# Homo sapiens SOAT2 (Sterol O-acyltransferase 2)

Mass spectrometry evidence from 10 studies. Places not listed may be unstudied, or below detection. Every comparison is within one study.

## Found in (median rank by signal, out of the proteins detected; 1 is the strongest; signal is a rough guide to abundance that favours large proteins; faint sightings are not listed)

  Huh7 cells (Homo sapiens with MERS coronavirus)  rank 3800 of 6900 (1 study)
  Huh7 cells  rank 4000 of 7600 (3 studies, 4000 to 5500)
  Huh7 cells (Homo sapiens with Severe acute respiratory syndrome coronavirus 2)  rank 4100 of 7600 (1 study)
  293T cells  rank 4600 of 7600 (1 study)
  HepG2 cells  rank 4800 of 8200 (5 studies, 3000 to 5200)
  293T cells (Homo sapiens with Severe acute respiratory syndrome coronavirus 2)  rank 4700 of 7600 (1 study)

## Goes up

  induced hepatocytes differentiated from human iPSCs in culture vs human induced pluripotent stem cells | induced hepatocytes vs iPSCs, both control | quantified only in iHep control (n=5)
  human Ff-I01 iPSCs differentiated into hepatocyte-like cells in 2D culture | day 11 of differentiation vs day 0 iPSCs | 4x (n=3)
  human Ff-I01 iPSCs differentiated into hepatocyte-like cells in 2D culture | day 13 of differentiation vs day 0 iPSCs | 5.6x (n=3)
  human Ff-I01 iPSCs differentiated into hepatocyte-like cells in 2D culture | day 21 of differentiation vs day 0 iPSCs | 6.5x (n=3)